# Protein abundance in an ST131 Escherichia coli clinical isolate (FI20) under ciprofloxacin, wild type and recA mutant combined [1-272 of 1636]

FI20 is a clinical E. coli isolate of the O25b:H4-ST131 high-risk clone, with low-level quinolone resistance. Both the wild type and an engineered recA deletion mutant, which cannot mount the SOS DNA-repair response, were exposed for 1 hour in LB broth to ciprofloxacin at the wild-type minimal inhibitory concentration. Their whole-cell proteomes are combined here.

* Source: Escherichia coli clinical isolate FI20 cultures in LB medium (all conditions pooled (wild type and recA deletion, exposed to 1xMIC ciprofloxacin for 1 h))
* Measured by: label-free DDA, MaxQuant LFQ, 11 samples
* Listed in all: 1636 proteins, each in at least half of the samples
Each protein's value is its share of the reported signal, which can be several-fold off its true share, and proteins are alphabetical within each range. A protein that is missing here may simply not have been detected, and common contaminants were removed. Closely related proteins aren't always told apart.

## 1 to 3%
Gene name	Description
ECFI20_03837	elongation factor Tu
FAZ83_11335	GTP-binding protein
gapA	Glyceraldehyde-3-phosphate dehydrogenase
grcA	Autonomous glycyl radical cofactor GrcA
hupA	DNA-binding protein HU-alpha
ompA	Porin OmpA
rplA	50S ribosomal protein L1
rplC	50S ribosomal protein L3
rplE	50S ribosomal protein L5
rplF	50S ribosomal protein L6
rplJ	50S ribosomal protein L10
rplY	50S ribosomal protein L25
rpsE	30S ribosomal protein S5
rpsP	30S ribosomal protein S16

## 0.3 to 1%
Gene name	Protein name
aceE	Pyruvate dehydrogenase (Acetyl-transferring), homodimeric type
aceF	Acetyltransferase component of pyruvate dehydrogenase complex
ahpC	Alkyl hydroperoxide reductase subunit C
aspA	Aspartate ammonia-lyase
atpD	F0F1 ATP synthase subunit beta
cspE	Transcription antiterminator/RNA stability regulator CspE
deoD	Purine-nucleoside phosphorylase
dnaK	Molecular chaperone DnaK
ECFI20_03686	Purine nucleoside phosphorylase DeoD-type
FAZ83_00830	Acetate kinase
FAZ83_05170	Phosphopyruvate hydratase
FAZ83_06040	Phosphoglycerate kinase
FAZ83_15965	Inorganic diphosphatase
FAZ83_16760	Trigger factor
FAZ83_20270	Thiol peroxidase
FAZ83_20885	DNA-binding transcriptional regulator H-NS
FAZ83_23035	PTS glucose transporter subunit IIA
FAZ83_25490	YciK family oxidoreductase
fbaA	Class II fructose-bisphosphate aldolase
fusA	Elongation factor G
groES	Co-chaperone GroES
groL	Chaperonin GroEL
lpdA	Dihydrolipoyl dehydrogenase
malE	Maltose/maltodextrin ABC transporter substrate-binding protein MalE
pflB	Formate C-acetyltransferase
prfB	Peptide chain release factor 2
ptsH	Phosphocarrier protein Hpr
rplB	50S ribosomal protein L2
rplD	50S ribosomal protein L4
rplI	50S ribosomal protein L9
rplK	50S ribosomal protein L11
rplL	50S ribosomal protein L7/L12
rplN	50S ribosomal protein L14
rplO	50S ribosomal protein L15
rplQ	50S ribosomal protein L17
rplR	50S ribosomal protein L18
rplS	50S ribosomal protein L19
rplV	50S ribosomal protein L22
rplX	50S ribosomal protein L24
rpmB	50S ribosomal protein L28
rpmC	50S ribosomal protein L29
rpmD	50S ribosomal protein L30
rpmG	50S ribosomal protein L33
rpoA	DNA-directed RNA polymerase subunit alpha
rpsA	30S ribosomal protein S1
rpsB	30S ribosomal protein S2
rpsC	30S ribosomal protein S3
rpsD	30S ribosomal protein S4
rpsF	30S ribosomal protein S6
rpsG	30S ribosomal protein S7
rpsH	30S ribosomal protein S8
rpsJ	30S ribosomal protein S10
rpsM	30S ribosomal protein S13
rpsN	30S ribosomal protein S14
rpsQ	30S ribosomal protein S17
rpsR	30S ribosomal protein S18
rpsS	30S ribosomal protein S19
rpsU	30S ribosomal protein S21
skp	Molecular chaperone Skp
tsf	Elongation factor Ts

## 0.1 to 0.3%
Gene name	Name
accA	Acetyl-CoA carboxylase carboxyl transferase subunit alpha
accB	Acetyl-CoA carboxylase biotin carboxyl carrier protein
accC	Acetyl-CoA carboxylase biotin carboxylase subunit
accD	Acetyl-CoA carboxylase, carboxyltransferase subunit beta
acpP	Acyl carrier protein
adhE	Bifunctional acetaldehyde-CoA/alcohol dehydrogenase
ansB	L-asparaginase 2
arcA	Two-component system response regulator ArcA
atpA	F0F1 ATP synthase subunit alpha
atpC	F0F1 ATP synthase subunit epsilon
atpH	F0F1 ATP synthase subunit delta
clpB	ATP-dependent chaperone ClpB
clpP	ATP-dependent Clp endopeptidase proteolytic subunit ClpP
cydA	Cytochrome ubiquinol oxidase subunit I
dapD	2,3,4,5-tetrahydropyridine-2,6-dicarboxylate N-succinyltransferase
deoB	Phosphopentomutase
deoC	Deoxyribose-phosphate aldolase
dps	DNA starvation/stationary phase protection protein Dps
ECFI20_00537	outer membrane protease VII (outer membrane protein 3b)
efp	Elongation factor P
fabB	Beta-ketoacyl-ACP synthase I
fabF	Beta-ketoacyl-ACP synthase II
fabG	3-oxoacyl-ACP reductase FabG
fabI	Enoyl-ACP reductase FabI
fabZ	3-hydroxyacyl-ACP dehydratase FabZ
FAZ83_00080	Alanine transaminase
FAZ83_00825	Phosphate acetyltransferase
FAZ83_01125	Ribonucleoside-diphosphate reductase 1 subunit beta
FAZ83_01465	Pseudouridine-5-phosphate glycosidase
FAZ83_02925	Pyruvate kinase I
FAZ83_04625	DEAD/DEAH family ATP-dependent RNA helicase
FAZ83_05045	Rod shape-determining protein
FAZ83_06575	Ribosome recycling factor
FAZ83_07530	Thioredoxin-dependent thiol peroxidase
FAZ83_07620	Uracil phosphoribosyltransferase
FAZ83_07985	Nucleoside-diphosphate kinase
FAZ83_08045	IscS subfamily cysteine desulfurase
FAZ83_08455	Xanthine phosphoribosyltransferase
FAZ83_09185	Glucose-6-phosphate isomerase
FAZ83_09360	Single-stranded DNA-binding protein SSB1
FAZ83_09830	Succinate dehydrogenase/fumarate reductase iron-sulfur subunit
FAZ83_14675	Iron uptake system protein EfeO
FAZ83_16775	Lon protease
FAZ83_16925	Adenine phosphoribosyltransferase
FAZ83_16935	YbaB/EbfC family nucleoid-associated protein
FAZ83_16950	Adenylate kinase
FAZ83_17515	DUF496 family protein
FAZ83_18805	Ribose-phosphate pyrophosphokinase
FAZ83_21865	Glutamate--ammonia ligase
FAZ83_22845	NADP-dependent isocitrate dehydrogenase
FAZ83_25580	Nucleoside-specific channel-forming protein Tsx
fimC	Type 1 fimbriae chaperone FimC
fis	DNA-binding transcriptional regulator Fis
fkpA	FKBP-type peptidyl-prolyl cis-trans isomerase
ftsZ	Cell division protein FtsZ
glmS	Glutamine--fructose-6-phosphate transaminase (Isomerizing)
glnH	Glutamine ABC transporter substrate-binding protein GlnH
glpK	Glycerol kinase GlpK
glpQ	Glycerophosphodiester phosphodiesterase
gltX	Glutamate--tRNA ligase
gndA	NADP-dependent phosphogluconate dehydrogenase
gpmA	2,3-diphosphoglycerate-dependent phosphoglycerate mutase
hfq	RNA chaperone Hfq
htpG	Molecular chaperone HtpG
hupB	DNA-binding protein HU-beta
ihfB	Integration host factor subunit beta
ilvC	Ketol-acid reductoisomerase
infA	Translation initiation factor IF-1
infB	Translation initiation factor IF-2
infC	Translation initiation factor IF-3
katG	Catalase/peroxidase HPI
kdsA	3-deoxy-8-phosphooctulonate synthase
lpcA	D-sedoheptulose 7-phosphate isomerase
luxS	S-ribosylhomocysteine lyase
lysS	Lysine--tRNA ligase
malK	Maltose/maltodextrin ABC transporter ATP-binding protein MalK
malM	Maltose operon protein MalM
malP	Maltodextrin phosphorylase
mdh	Malate dehydrogenase
minD	Septum site-determining protein MinD
nuoE	NADH-quinone oxidoreductase subunit NuoE
nusG	Transcription termination/antitermination protein NusG
odhB	2-oxoglutarate dehydrogenase complex dihydrolipoyllysine-residue succinyltransferase
pnp	Polyribonucleotide nucleotidyltransferase
proS	Proline--tRNA ligase
ptsI	Phosphoenolpyruvate-protein phosphotransferase PtsI
purA	Adenylosuccinate synthase
pyrH	UMP kinase
raiA	Ribosome-associated translation inhibitor RaiA
rho	Transcription termination factor Rho
ribE	6,7-dimethyl-8-ribityllumazine synthase
rplM	50S ribosomal protein L13
rplP	50S ribosomal protein L16
rplT	50S ribosomal protein L20
rplU	50S ribosomal protein L21
rpmF	50S ribosomal protein L32
rpoB	DNA-directed RNA polymerase subunit beta
rpoC	DNA-directed RNA polymerase subunit beta
rpoZ	DNA-directed RNA polymerase subunit omega
rpsI	30S ribosomal protein S9
rpsK	30S ribosomal protein S11
rpsO	30S ribosomal protein S15
rpsT	30S ribosomal protein S20
secB	Protein-export chaperone SecB
secD	Protein translocase subunit SecD
serS	Serine--tRNA ligase
sodB	Superoxide dismutase
sspA	Stringent starvation protein A
stpA	DNA-binding protein StpA
tal	Transaldolase
tdcE	2-ketobutyrate formate-lyase/pyruvate formate-lyase
tkt	Transketolase
tolC	Outer membrane channel protein TolC
tpiA	Triose-phosphate isomerase
trpS	Tryptophan--tRNA ligase
trxB	Thioredoxin-disulfide reductase
typA	Ribosome-dependent GTPase TypA
yajO	1-deoxyxylulose-5-phosphate synthase YajO
zapB	Septal ring assembly protein ZapB

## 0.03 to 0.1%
Gene	Name
acrA	Multidrug efflux RND transporter periplasmic adaptor subunit AcrA
ahpF	Alkyl hydroperoxide reductase subunit F
aroK	Shikimate kinase AroK
asnS	Asparagine--tRNA ligase
aspS	Aspartate--tRNA ligase
atpG	F0F1 ATP synthase subunit gamma
bamC	Outer membrane protein assembly factor BamC
crp	cAMP-activated global transcriptional regulator CRP
dapA	4-hydroxy-tetrahydrodipicolinate synthase
degP	Serine endoprotease DegP
ettA	Energy-dependent translational throttle protein EttA
fabD	ACP S-malonyltransferase
FAZ83_02035	KHG/KDPG aldolase
FAZ83_06795	Carbonate dehydratase
FAZ83_08150	Serine hydroxymethyltransferase
FAZ83_09050	D-alanine--D-alanine ligase A
FAZ83_11285	Peptidylprolyl isomerase
FAZ83_12125	CoA-binding protein
FAZ83_12310	Aspartate/tyrosine/aromatic aminotransferase
FAZ83_15015	Ketoacyl-ACP synthase III
FAZ83_15990	Class 1 fructose-bisphosphatase
FAZ83_16710	YajQ family cyclic di-GMP-binding protein
FAZ83_16770	ATP-dependent Clp protease ATP-binding subunit ClpX
FAZ83_21155	6-phosphogluconolactonase
FAZ83_22145	Signal recognition particle protein
FAZ83_23150	Peptide deformylase
FAZ83_23645	Alpha-D-glucose phosphate-specific phosphoglucomutase
FAZ83_24295	YibL family ribosome-associated protein
FAZ83_25510	DUF1040 family protein
fhuA	Ferrichrome porin FhuA
fimA	Metal ABC transporter substrate-binding lipoprotein/fibrin-binding adhesin FimA
ftnA	Non-heme ferritin
galU	UTP--glucose-1-phosphate uridylyltransferase GalU
gldA	Bifunctional L-1,2-propanediol dehydrogenase/glycerol dehydrogenase
glmM	Phosphoglucosamine mutase
glyS	Glycine--tRNA ligase subunit beta
gpmM	2,3-bisphosphoglycerate-independent phosphoglycerate mutase
greA	Transcription elongation factor GreA
grpE	Nucleotide exchange factor GrpE
hslU	HslU--HslV peptidase ATPase subunit
kbl	Glycine C-acetyltransferase
manX	PTS mannose transporter subunit IIAB
maoP	Macrodomain Ori organization protein MaoP
metG	Methionine--tRNA ligase
metK	Methionine adenosyltransferase
minE	Cell division topological specificity factor MinE
murA	UDP-N-acetylglucosamine 1-carboxyvinyltransferase
nfsB	Oxygen-insensitive NAD(P)H nitroreductase
nuoG	NADH-quinone oxidoreductase subunit NuoG
nusB	Transcription antitermination factor NusB
osmE	Osmotically-inducible lipoprotein OsmE
pepD	Cytosol nonspecific dipeptidase
pheS	Phenylalanine--tRNA ligase subunit alpha
ppiB	Peptidylprolyl isomerase B
ppiD	Peptidylprolyl isomerase
prlC	Oligopeptidase A
pyrG	CTP synthase (Glutamine hydrolyzing)
qseB	Two-component system response regulator QseB
rbsB	Ribose ABC transporter substrate-binding protein RbsB
rfaD	ADP-glyceromanno-heptose 6-epimerase
ribB	3,4-dihydroxy-2-butanone-4-phosphate synthase
rnb	Exoribonuclease II
rpmA	50S ribosomal protein L27
rpoD	RNA polymerase sigma factor RpoD
seqA	Replication initiation negative regulator SeqA
serC	3-phosphoserine/phosphohydroxythreonine transaminase
slyB	Outer membrane lipoprotein SlyB
speB	Agmatinase
sucA	2-oxoglutarate dehydrogenase E1 component
sucC	ADP-forming succinate--CoA ligase subunit beta
suhB	Inositol-1-monophosphatase
tamB	Autotransporter assembly complex protein TamB
thrS	Threonine--tRNA ligase
ubiE	Bifunctional demethylmenaquinone methyltransferase/2-methoxy-6-polyprenyl-1,4-benzoquinol methylase UbiE
uspG	Universal stress protein UspG
yajC	Preprotein translocase subunit YajC
ychF	Redox-regulated ATPase YchF
yfeX	Porphyrinogen peroxidase
yhbY	Ribosome assembly RNA-binding protein YhbY

Ribosomal proteins and elongation factor Tu dominate, alongside HU-alpha, GroEL/GroES and glycolytic enzymes. The list mixes wild-type and recA-deleted cells.